## TOC75 – 75 kDa chloroplast membrane translocon in Chlamydomonas reinhardtii

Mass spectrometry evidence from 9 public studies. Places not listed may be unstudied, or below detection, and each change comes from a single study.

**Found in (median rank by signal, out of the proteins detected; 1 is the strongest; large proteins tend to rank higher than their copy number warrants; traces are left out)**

• cultured cells  no. 690 of 1900 (8 studies, middle half 600 to 940)

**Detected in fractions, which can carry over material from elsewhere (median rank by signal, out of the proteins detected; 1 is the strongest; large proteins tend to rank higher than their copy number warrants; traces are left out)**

• cultured cells, thylakoid membranes  no. 190 of 1300 (1 study)

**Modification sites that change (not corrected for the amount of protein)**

• S339 phosphorylation (CHLRE_03g175200v5): high light for 24 h vs normal light [Chlamydomonas reinhardtii cells grown photoautotrophically in TP medium (strains CC-124, CC-125 and CC-4375 IFT46::YFP)]: 2.6x lower (n=12)
• S344 phosphorylation (CHLRE_03g175200v5): high light for 24 h vs normal light [Chlamydomonas reinhardtii cells grown photoautotrophically in TP medium (strains CC-124, CC-125 and CC-4375 IFT46::YFP)]: 3.6x lower (n=12)